# dppA1 (Periplasmic dipeptide transport protein Dipeptide-binding protein), Rhizobium favelukesii [W6RQA6]

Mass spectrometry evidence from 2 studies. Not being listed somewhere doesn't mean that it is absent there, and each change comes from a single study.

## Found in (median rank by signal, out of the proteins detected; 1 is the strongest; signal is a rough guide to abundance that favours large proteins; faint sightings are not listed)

- cultured cells [no. 6 of 3300 (1 study)]

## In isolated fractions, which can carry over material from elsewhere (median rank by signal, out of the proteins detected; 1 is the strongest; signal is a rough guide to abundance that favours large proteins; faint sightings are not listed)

- cultured cells, cytosol [no. 5 of 1800 (1 study)]
- cultured cells, culture medium [no. 9 of 1000 (1 study)]
- cultured cells, membranes [no. 570 of 2800 (1 study)]